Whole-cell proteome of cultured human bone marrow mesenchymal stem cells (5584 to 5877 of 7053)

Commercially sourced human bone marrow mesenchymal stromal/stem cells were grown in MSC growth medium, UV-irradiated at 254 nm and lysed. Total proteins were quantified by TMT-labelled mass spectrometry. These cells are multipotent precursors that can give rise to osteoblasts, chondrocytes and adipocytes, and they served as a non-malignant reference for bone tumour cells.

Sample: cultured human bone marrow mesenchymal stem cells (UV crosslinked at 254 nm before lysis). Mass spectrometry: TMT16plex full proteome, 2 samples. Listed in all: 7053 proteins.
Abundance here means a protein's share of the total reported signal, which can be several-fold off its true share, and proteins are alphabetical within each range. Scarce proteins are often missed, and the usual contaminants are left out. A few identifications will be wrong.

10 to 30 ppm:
Ngg1 interacting factor 3 like 1 binding protein 1, isoform CRA_b (A0A024R341); Protein LOC102723897 (A0A096LNU2); AAMDC [E9PNP3]; ACOT13 [Q9NPJ3]; ACVR1 [Q04771]; ADAMTS2 [O95450]; ADISSP [Q9GZN8]; AGRN [A0A087X208]; AJUBA [Q96IF1]; ALDH1L1 [O75891]; ALG10 [Q5BKT4]; ALKBH3 [Q96Q83]; AMDHD2 [H3BSV9]; ANGPT1 [Q15389]; ANKIB1 [Q9P2G1]; ANKRD27 [Q96NW4]; ARAP3 [G5E9Y3].
ARFRP1 [Q13795]; ARHGEF11 [O15085]; ARK2N [Q96B23]; ARL10 [Q8N8L6]; ARRB2 [P32121]; ATN1 [P54259]; ATP5SL [B4DFT4]; ATP6V0C [P27449]; ATP9A [O75110]; ATP9B [F6XUP2]; ATPAF2 [Q8N5M1]; BBX [C9JA69]; BLOC1S4 [Q9NUP1]; BLOC1S5 [G5E931]; BPGM [P07738]; BUD31 [C9JCD9]; C18orf21 [Q32NC0].
C1orf131 [Q5TBH9]; C1orf174 [Q8IYL3]; CAMK4 [Q16566]; CASP1 [G3V169]; CCDC8 [Q9H0W5]; CCDC92 [Q53HC0]; CCM2 [A0A0A0MT72]; CD55 [B1AP13]; CDC34 [P49427]; CDC45 [O75419]; CEBPB [P17676]; CENPI [Q92674]; CEP41 [Q9BYV8]; CEP76 [Q8TAP6]; CHKA [P35790]; CLASRP [Q8N2M8]; CLEC11A [A0A0A6YY95].
CLIC3 [O95833]; CLK1 [A0A087WVK0]; CLK2 [B1AVT0]; CLSTN1 [O94985]; CMTR2 [A0A0U1RRB3]; CNOT4 [O95628]; COMMD8 [Q9NX08]; COX18 [B7ZL88]; COX19 [Q49B96]; CRTC2 [Q53ET0]; CTSK [P43235]; DCAF6 [Q58WW2]; DCHS2 [Q6V1P9]; DCP1B [Q8IZD4]; DENND5A [Q6IQ26]; DENND6A [Q8IWF6]; DNA2 [F8VR31].
DNAJC5 [Q9H3Z4]; DOT1L [Q8TEK3]; DPCD [Q9BVM2]; DPP7 [Q9UHL4]; DROSHA [Q9NRR4]; DUS1L [H0YGW8]; DVL1 [O14640]; E7ENQ6; EAPP [A0A087X060]; EFEMP2 [E9PI47]; ELF1 [A0A0U1RRL5]; ENTPD4 [E5RIB2]; EPHA7 [Q15375]; ETNK1 [H0YH69]; ETV6 [P41212]; FAM3A [A6QRH7]; FAM76B [F5GX09].
FBXO38 [Q6PIJ6]; FBXO6 [J3KQ72]; FBXW8 [Q8N3Y1]; FEM1B [Q9UK73]; FERRY3 [Q9NQ89]; FHIP2B [Q86V87]; UDP-glucose--hexose-1-phosphate uridylyltransferase (G3V4G9); GALNS [P34059]; GAN [Q9H2C0]; GMEB2 [Q5JTV1]; GNB4 [Q9HAV0]; GNB5 [O14775]; GNPTG [Q9UJJ9]; GPATCH1 [Q9BRR8]; GPATCH8 [Q9UKJ3]; GPBP1L1 [Q9HC44]; GPR89A [B7ZAQ6].
GRAMD2B [Q96HH9]; GSTT1 [P30711]; GTPBP2 [Q9BX10]; GTPBP8 [Q8N3Z3]; H2AC6 [Q93077]; HDAC8 [A6NGJ7]; HELQ [E3W980]; HGH1 [Q9BTY7]; HINT2 [Q9BX68]; HMGN1 [P05114]; HOMER1 [Q86YM7]; HOXC10 [D6RAG4]; HRAS [P01112]; HSPB7 [Q68DG0]; HSPBAP1 [Q96EW2]; IBA57 [Q5T440]; IBTK [E7EPI0].
IFITM2 [E9PQN9]; IGFBP5 [C9JXX4]; IMPACT [Q9P2X3]; INTS8 [Q75QN2]; IREB2 [P48200]; IRF3 [M0QZB7]; JRK [O75564]; KCTD18 [Q6PI47]; KDM4A [O75164]; KDM5A [F5H1F7]; KIAA1671 [Q9BY89]; KIF18A [Q8NI77]; KIF3C [A0A087WX26]; KIFAP3 [Q92845]; KLHL5 [Q96PQ7]; LAMTOR1 [Q6IAA8]; LMF1 [H3BVI4].
LOXL4 [Q96JB6]; MAML2 [A0A087X0G5]; MAP3K6 [H0Y894]; MAPKBP1 [O60336]; MAZ [P56270]; MCM10 [Q5T670]; METAP1D [Q6UB28]; METTL14 [Q9HCE5]; MITD1 [Q8WV92]; MLX [K7EID0]; MLYCD [O95822]; MPHOSPH9 [Q99550]; MRPL32 [Q9BYC8]; MRPL55 [Q7Z7F7]; MSI2 [B4DHE8]; MT-ATP8 [P03928]; MT-CO3 [P00414].
MT-ND4 [P03905]; MTERF4 [B4DFP7]; MTHFR [P42898]; MTM1 [Q13496]; MYSM1 [Q5VVJ2]; NCOA3 [Q9Y6Q9]; NCOA6 [Q14686]; NCOA7 [Q8NI08]; NDUFAF3 [Q9BU61]; NDUFB1 [O75438]; NFYC [E9PI99]; NKIRAS1 [Q9NYS0]; NPHP3 [Q7Z494]; NSUN6 [Q8TEA1]; NUFIP1 [Q9UHK0]; OGFRL1 [Q5TC84]; OSMR [Q99650].
OTUD6B [A0A087X0W9]; PAFAH2 [Q99487]; PANK3 [Q9H999]; PARP12 [Q9H0J9]; PAXX [Q9BUH6]; PBX2 [P40425]; PCBD2 [H0YA52]; PCDHGB5 [Q9Y5G0]; PCIF1 [Q9H4Z3]; PCYOX1L [E7EVZ5]; PDCD1LG2 [Q9BQ51]; PDGFRA [P16234]; PDRG1 [Q9NUG6]; PDSS1 [Q5T2R2]; PEX12 [A0A075B773]; PLEKHB2 [A0A0A0MSE9]; POC1B-GALNT4 [F8VUJ3].
POLK [Q9UBT6]; POLR1F [Q3B726]; POLR2L [P62875]; POM121C [A8CG34]; POP7 [C9JYM0]; PPP2R2D [Q66LE6]; PRKAR1B [P31321]; PSMB10 [P40306]; PSTPIP2 [Q9H939]; RAB28 [P51157]; RAB2B [Q8WUD1]; RAD1 [O60671]; RAD18 [Q9NS91]; RAET1G [C9JAK3]; RAP2C [Q9Y3L5]; RAPGEF2 [Q9Y4G8]; RBKS [Q9H477].
RBL1 [P28749]; RBP7 [Q96R05]; RECQL5 [J3KRM6]; REL [Q04864]; RELB [Q01201]; REPIN1 [C9JYJ8]; REV1 [Q9UBZ9]; RHBDF1 [Q96CC6]; RHPN2 [Q8IUC4]; RMI1 [Q9H9A7]; RNF216 [Q9NWF9]; RSBN1 [A0A087WWP8]; RTN2 [K7EMR7]; RUFY3 [Q7L099]; S1PR3 [Q99500]; SARAF [E5RHW0]; SCML2 [Q9UQR0].
SDC2 [E5RHU3]; SEC61G [P60059]; SENP1 [Q9P0U3]; SESN2 [P58004]; SHROOM1 [A6NN40]; SLC15A4 [B6ZDF2]; SLC1A4 [P43007]; SLC25A16 [P16260]; SLC25A33 [Q9BSK2]; SLC31A1 [O15431]; SLC35F2 [Q8IXU6]; SLC35F6 [Q8N357]; SLC37A4 [O43826]; SLC38A10 [Q9HBR0]; SLC38A9 [D6R9Q7]; SLC39A11 [J3KRX2]; SLC7A6 [E7EPZ8].
SMIM12 [Q96EX1]; SNCA [E7EPV7]; SNX11 [Q9Y5W9]; SNX14 [D6RJG9]; SNX7 [E9PNL2]; SOCS6 [O14544]; SPIRE1 [Q08AE8]; SPRED1 [Q7Z699]; STARD3NL [C9JKL2]; STARD9 [Q9P2P6]; STBD1 [O95210]; STX6 [O43752]; SV2A [Q7L0J3]; TADA3 [O75528]; TAF12 [Q16514]; TAF5 [Q15542]; TFCP2 [Q12800].
TICAM1 [Q8IUC6]; TIGD2 [Q4W5G0]; TIMM29 [Q9BSF4]; TMCO3 [Q6UWJ1]; TMEM200A [Q86VY9]; TMEM222 [H0Y861]; TMEM41B [Q5BJD5]; TMEM59 [Q5T6Z8]; TMEM65 [Q6PI78]; TOMM22 [Q9NS69]; TOX2 [Q96NM4]; TPRN [Q4KMQ1]; TSPAN6 [A0A087WYV6]; TSSC4 [A6NCC9]; TTC8 [A0A0C4DGH8]; TTPAL [Q5QPC2]; TULP3 [A0A087WYY4].
TXN2 [M0QXH0]; TYK2 [E9PM19]; UBAC1 [Q9BSL1]; UBAC2 [Q8NBM4]; UBE2C [O00762]; UBE2W [H0YB73]; UBR3 [Q6ZT12]; UCK1 [Q9HA47]; ULBP2 [Q9BZM5]; ULBP3 [Q9BZM4]; ULK3 [H3BPN6]; UNK [Q9C0B0]; UXS1 [Q8NBZ7]; VPS37B [Q9H9H4]; VPS72 [Q15906]; VWA5A [B4DHS6]; WDR73 [Q6P4I2].
WDR91 [A4D1P6]; WRN [Q14191]; ZFP62 [Q8NB50]; ZNF462 [Q96JM2]; ZNF668 [Q96K58].